**LOC100804713 Nfu_N domain-containing protein in Glycine max [I1NJ75]**

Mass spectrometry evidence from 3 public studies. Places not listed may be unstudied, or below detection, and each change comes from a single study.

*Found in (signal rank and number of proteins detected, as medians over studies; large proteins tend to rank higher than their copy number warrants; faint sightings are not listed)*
- root: no. 2000 of 5500 (1 study)
- leaf: no. 2600 of 7200 (1 study)
- seed: no. 2400 of 3500 (1 study)